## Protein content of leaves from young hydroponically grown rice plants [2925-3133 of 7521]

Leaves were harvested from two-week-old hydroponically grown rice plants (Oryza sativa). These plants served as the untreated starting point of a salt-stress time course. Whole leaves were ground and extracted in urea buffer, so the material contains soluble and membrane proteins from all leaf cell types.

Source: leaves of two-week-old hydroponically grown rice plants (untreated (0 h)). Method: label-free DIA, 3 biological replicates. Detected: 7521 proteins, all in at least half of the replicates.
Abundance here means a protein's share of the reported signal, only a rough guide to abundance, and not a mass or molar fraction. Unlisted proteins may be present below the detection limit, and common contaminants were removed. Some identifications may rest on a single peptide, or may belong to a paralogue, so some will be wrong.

Os05g0549000 protein (Os05g0549000): 46 ppm; Zinc finger CCCH domain-containing protein 14 (Os02g0194200): 46 ppm; Ribonucleoside-diphosphate reductase (Os06g0168600): 46 ppm; Os02g0753200 protein (Os02g0753200): 46 ppm; Os02g0676000 protein (Os02g0676000): 46 ppm; Os03g0283300 protein (Os03g0283300): 46 ppm; Structural maintenance of chromosomes protein (OsJ_37035): 46 ppm; Os01g0928100 protein (Os01g0928100): 46 ppm; Reticulon-like protein (OsJ_00954): 46 ppm; NADH:ubiquinone reductase (non-electrogenic) (OJ1112_E08.115): 46 ppm; Uncharacterized protein (OsJ_31918): 46 ppm; Os02g0480900 protein (P0519B12.23-1): 46 ppm; PsbP C-terminal domain-containing protein (OsJ_36525): 46 ppm; Hydroxyproline-rich glycoprotein-like (Os06g0206100): 46 ppm; Os08g0296900 protein (Os08g0296900): 46 ppm; Nucleic acid binding protein (Os03g0376800): 46 ppm; Os07g0498800 protein (Os07g0498800): 46 ppm; Expressed protein (OSJNBb0021G19.12): 46 ppm; 26S proteasome non-ATPase regulatory subunit 2 homolog (OsJ_28885): 46 ppm; Os01g0805200 protein (Os01g0805200): 46 ppm; Acylphosphatase (Os06g0264700): 46 ppm; Os01g0265200 protein (Os01g0265200): 46 ppm; Os03g0717600 protein (Os03g0717600): 46 ppm; eIF-2B GDP-GTP exchange factor subunit epsilon (Os02g0812400): 46 ppm.
Retrotransposon protein, putative, Ty3-gypsy subclass (LOC_Os12g22200): 46 ppm; Sucrose transport protein SUT2 (SUT2): 46 ppm; Os03g0339100 protein (Os03g0339100): 46 ppm; Os02g0719600 protein (Os02g0719600): 46 ppm; Os10g0569400 protein (Os10g0569400): 46 ppm; Sugar transport protein MST4 (MST4): 46 ppm; Os03g0324800 protein (Os03g0324800): 46 ppm; Os09g0425900 protein (Os09g0425900): 46 ppm; Os05g0457700 protein (Os05g0457700): 46 ppm; Prokaryotic-type class I peptide chain release factors domain-containing protein (OsJ_24645): 46 ppm; Trehalose 6-phosphate phosphatase (OsJ_08674): 46 ppm; Uncharacterized protein (OsJ_25898): 46 ppm; Os01g0254900 protein (Os01g0254900): 46 ppm; RRM domain-containing protein (OsJ_31773): 46 ppm; Dirigent protein (LOC_Os11g07830): 46 ppm; 24-methylenesterol C-methyltransferase 2 (Smt2-1): 46 ppm; ATP synthase subunit beta (P0478H03.30-2): 46 ppm; AF-4 domain containing protein-like protein (Pizh_6): 46 ppm; Os06g0712200 protein (Os06g0712200): 46 ppm; Ferredoxin (Os03g0659200): 46 ppm; Os01g0849000 protein (Os01g0849000): 46 ppm; Os03g0633900 protein (Os03g0633900): 46 ppm; DNA ligase (B1288B10.3): 46 ppm; Probable (S)-ureidoglycine aminohydrolase (UGLYAH): 46 ppm.
GTPase ERA-like, chloroplastic (Os05g0567300): 46 ppm; Maf family protein, putative, expressed (LOC_Os03g12810): 45 ppm; Galactinol--sucrose galactosyltransferase (RFS): 45 ppm; Os07g0561500 protein (Os07g0561500): 45 ppm; Geranylgeranyl diphosphate synthase (Os07g0580900): 45 ppm; ATP synthase delta' chain, mitochondrial (OJ1457_D07.102): 45 ppm; Phosphoacetylglucosamine mutase (Os07g0195400): 45 ppm; von Willebrand factor type A domain containing protein, expressed (LOC_Os03g29350): 45 ppm; Os09g0455900 protein (Os09g0455900): 45 ppm; Os01g0207600 protein (Os01g0207600): 45 ppm; 26S proteasome complex subunit SEM1 (Os01g0273000): 45 ppm; Eukaryotic translation initiation factor 2A (OsJ_07449): 45 ppm; Os08g0282000 protein (Os08g0282000): 45 ppm; Ubiquitin conjugation factor (OSJNBa0083F15.15): 45 ppm; Uncharacterized protein (OsJ_05224): 45 ppm, found in 2 of 3; Os05g0465100 protein (Os05g0465100): 45 ppm; RNA Binding Protein-like (OSJNBa0036M16.109-1): 45 ppm; Os11g0673200 protein (Os11g0673200): 45 ppm; Os02g0136000 protein (Os02g0136000): 45 ppm; Aspartic proteinase nepenthesin I (Os01g0140100): 45 ppm; Uncharacterized protein (OsJ_11892): 45 ppm; Myb-like domain-containing protein (OsJ_07047): 45 ppm; methionine--tRNA ligase (Os03g0209600): 45 ppm; Uncharacterized protein (OsJ_07256): 45 ppm.
Protein arginine methyltransferase NDUFAF7 (Os01g0588800): 45 ppm; Putative leucine aminopeptidase 1 (Os12g0434400): 45 ppm; Pre-mRNA-processing factor 17 (OsJ_11159): 45 ppm; Glycerol-3-phosphate dehydrogenase (OSJNBb0072N21.10): 45 ppm; Importin-alpha re-exporter (P0708G02.9): 45 ppm; Pyridoxal phosphate homeostasis protein (OsJ_04770): 45 ppm; Peroxidase (OJ1167_G06.124): 45 ppm; Long chain base biosynthesis protein 2a (Os11g0516000/Os01g0928800): 45 ppm; non-reducing end alpha-L-arabinofuranosidase (OsJ_10647): 45 ppm; Uncharacterized protein (OsJ_12146): 45 ppm; Proton pump-interactor BIP131 (BIP131): 45 ppm; Os02g0725200 protein (Os02g0725200): 45 ppm; Os03g0729200 protein (Os03g0729200): 45 ppm; ABC transporter B family member 25 (ABCB25): 45 ppm; Nucleoporin NSP1-like C-terminal domain-containing protein (OsJ_04120): 45 ppm; Uncharacterized protein (OsJ_06871): 45 ppm; Cysteine proteinase inhibitor 8 (Os03g0429000): 45 ppm; Os03g0774400 protein (Os03g0774400): 45 ppm; Os12g0145100 protein (Os12g0145100): 45 ppm; Diacylglycerol kinase (Os02g0787800): 45 ppm; Os03g0844100 protein (OSJNBa0032G11.13): 45 ppm; Os01g0260000 protein (Os01g0260000): 45 ppm; Uncharacterized protein (OsJ_31796): 44 ppm; Os02g0820700 protein (Os02g0820700): 44 ppm.
DUF3598 domain-containing protein (OSJNBa0040E01.11): 44 ppm; Dolichyl-diphosphooligosaccharide--protein glycosyltransferase subunit 1B (OST1B): 44 ppm; OSJNBa0043L24.11 protein (Os04g0507700): 44 ppm; Methylthioribose kinase 1 (MTK1): 44 ppm; Transcription initiation factor IIB (TFIIB): 44 ppm; OSJNBa0064G10.22 protein (Os04g0678200): 44 ppm; Strigolactone esterase D14 (D14): 44 ppm; MHD domain-containing protein (OsJ_26568): 44 ppm; Sodium/calcium exchanger NCL1 (NCL1): 44 ppm; Auxin-regulated protein (Os08g0558200): 44 ppm; 1,3-beta-glucan synthase (OsJ_09196): 44 ppm; ABC transporter (Os03g0441500): 44 ppm; CMP/dCMP-type deaminase domain-containing protein (OsJ_23692): 44 ppm; N5'-nucleotidase (OSJNBb0094O03.19): 44 ppm; Esterase/lipase/thioesterase family protein-like (Os01g0579900): 44 ppm; Os11g0216400 protein (Os11g0216400): 44 ppm; Os01g0678600 protein (Os01g0678600): 44 ppm; phosphoenolpyruvate carboxykinase (ATP) (OsJ_10175): 44 ppm; Uncharacterized protein (OsJ_12695): 44 ppm; Os01g0242900 protein (B1066G12.20-1): 44 ppm; NADPH--cytochrome P450 reductase 1 (CPR1): 44 ppm; Os02g0557700 protein (Os02g0557700): 44 ppm; Os07g0162900 protein (Os07g0162900): 44 ppm; Glutathione S-transferase (Os10g0531400): 44 ppm.
Os05g0173500 protein (Os05g0173500): 44 ppm; 1-acyl-sn-glycerol-3-phosphate acyltransferase (P0681F05.133): 44 ppm; Small ribosomal subunit protein eS26 (RPS26): 44 ppm; Os12g0534100 protein (Os12g0534100): 44 ppm; GrpE protein homolog (Os08g0338700): 44 ppm; RNA binding protein (OsJ_11804): 44 ppm; PRA1 family protein (P0708D12.1): 44 ppm; Exocyst complex component Sec3 PIP2-binding N-terminal domain-containing protein (OsJ_11791): 44 ppm; Os03g0285900 protein (Os03g0285900): 44 ppm; DNA-binding protein S1FA1 (S1FA1/S1FA2): 44 ppm; Endoplasmic reticulum transmembrane protein (Os05g0272900): 44 ppm; Pyridoxal phosphate homeostasis protein (OsJ_17136): 44 ppm; Endosperm specific protein SC3 (Os09g0248100): 44 ppm; 2 coiled coil domains of eukaryotic origin (31.3 kD)-like protein (OJ1669_F01.12-2): 44 ppm; Os02g0722700 protein (Os02g0722700): 44 ppm; Os05g0363600 protein (Os05g0363600): 44 ppm; Os01g0743300 protein (Os01g0743300): 44 ppm; Eukaryotic translation initiation factor (Os02g0595800): 43 ppm; Methionine aminopeptidase 2 (LOC_Os12g43370): 43 ppm; Os12g0477000 protein (Os12g0477000): 43 ppm; Coatomer subunit beta'-2 (Os02g0209100): 43 ppm; Membrane-anchored ubiquitin-fold protein 4 (MUB4): 43 ppm; Proton pump-interactor BIP103 (BIP103): 43 ppm; Uncharacterized protein (OsJ_12189): 43 ppm.
OSJNBb0038F03.9 protein (OSJNBb0038F03.9): 43 ppm; Os09g0572900 protein (Os09g0572900): 43 ppm; Adapter protein ATH-55 (OJ1458_B07.103): 43 ppm; Os03g0376600 protein (Os03g0376600): 43 ppm; Mitochondrial processing peptidase (Os01g0966300): 43 ppm; Os01g0178000 protein (Os01g0178000): 43 ppm; Inositol-tetrakisphosphate 1-kinase 5 (ITPK5): 43 ppm; CBS domain-containing protein (OsJ_04567): 43 ppm; Farnesyl pyrophosphate synthase (Os05g0543400): 43 ppm; Uncharacterized protein (OsJ_23539): 43 ppm; Hydroxymethylglutaryl-CoA synthase (Os09g0521400): 43 ppm; Conserved oligomeric Golgi complex subunit 7 (OsJ_22310): 43 ppm; Os10g0456500 protein (Os10g0456500): 43 ppm; Cyclin-dependent kinase F-1 (CDKF-1): 43 ppm; Bowman-Birk serine protease inhibitor (OSJNBb0081B07.13): 43 ppm; Os07g0264100 protein (Os07g0264100): 43 ppm; Os03g0851500 protein (Os03g0851500): 43 ppm; Os01g0227300 protein (Os01g0227300): 43 ppm; Os02g0511400 protein (Os02g0511400): 43 ppm; Cytochrome c oxidase subunit VIa (Os03g0772800): 43 ppm; Syntaxin-132 (SYP132): 43 ppm; Metalloenzyme domain-containing protein (OsJ_36365): 43 ppm; t-SNARE coiled-coil homology domain-containing protein (OsJ_26713): 43 ppm; Probable zinc metalloprotease EGY3, chloroplastic (EGY3): 43 ppm.
Os05g0362500 protein (Os05g0362500): 43 ppm; Os05g0186000 protein (Os05g0186000): 43 ppm; Zinc knuckle domain containing protein-like (OsJ_20875): 43 ppm; Protein kinase domain-containing protein (OsJ_22867): 43 ppm; Eukaryotic translation initiation factor 3 subunit J (Os02g0122300): 43 ppm; Os04g0449900 protein (Os04g0449900): 43 ppm; (RAP Annotation release2) Galactose-binding like domain containing protein (B9FB21): 43 ppm; Os02g0195500 protein (Os02g0195500): 43 ppm; Splicing factor U2af large subunit A (U2AF65A): 43 ppm; Glycine/D-amino acid oxidases-like (Os08g0422000): 43 ppm; Expressed protein (B1377B10.20): 43 ppm; Os03g0333200 protein (Os03g0333200): 43 ppm; Os02g0189000 protein (Os02g0189000): 43 ppm; AT hook-containing MAR binding protein (OSJNBa0065F09.12): 43 ppm; 2-oxoisovalerate dehydrogenase alpha subunit, mitochondrial, putative, expressed (LOC_Os12g08260): 43 ppm; Os06g0227200 protein (Os06g0227200): 43 ppm; GPI-anchored protein-like (OJ1714_H10.127): 43 ppm; Peroxidase (Os12g0191500): 43 ppm; Transcription elongation factor (Os03g0815900): 43 ppm; Os01g0653800 protein (Os01g0653800): 43 ppm; glycerophosphodiester phosphodiesterase (OSJNBa0004G03.4): 43 ppm; Os06g0703800 protein (Os06g0703800): 43 ppm; Vacuolar protein sorting-associated protein 29 (Os02g0265400): 43 ppm; DUF1618 domain-containing protein (OSJNBa0076I16.25-1): 43 ppm.
Os07g0508300 protein (OJ1163_G04.105): 43 ppm; Os01g0109700 protein (Os01g0109700): 43 ppm; Ubiquinol oxidase 1a, mitochondrial (AOX1A): 43 ppm; Small ribosomal subunit protein eS1 (RPS3A): 43 ppm; Os04g0589500 protein (Os04g0589500): 43 ppm; Succinate dehydrogenase subunit 4, mitochondrial (SDH4): 43 ppm; Heat shock cognate 70 kDa protein, putative, expressed (LOC_Os11g47760): 42 ppm; poly(A)-specific ribonuclease (Os10g0412100): 42 ppm; Os03g0775500 protein (Os03g0775500): 42 ppm; Calcium-dependent protein kinase 13 (CPK13): 42 ppm; PB1 domain-containing protein (OsJ_30295): 42 ppm; Chloroplastic RNA-binding protein, with alternative splicing isoforms (Os03g63910): 42 ppm; Os02g0752000 protein (Os02g0752000): 42 ppm; Thioredoxin-like protein CXXS1 (Os04g0629500): 42 ppm; Os09g0527900 protein (Os09g0527900): 42 ppm; Plant intracellular Ras-group-related LRR protein 3 (IRL3): 42 ppm; Pyruvate kinase 2, cytosolic (Os12g0145700): 42 ppm.